**ADAM metallopeptidase domain 17 (ADAM17) in Equus caballus**

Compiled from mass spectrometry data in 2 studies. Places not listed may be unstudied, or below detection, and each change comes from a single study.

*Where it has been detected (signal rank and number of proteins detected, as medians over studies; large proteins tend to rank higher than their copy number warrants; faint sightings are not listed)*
• superficial digital flexor tendon — no. 2300 of 4600 (1 study)
• myofibroblasts — no. 2000 of 3200 (1 study)
• common digital extensor tendon — no. 2200 of 3800 (1 study)
• deep digital flexor tendon — no. 2400 of 3900 (1 study)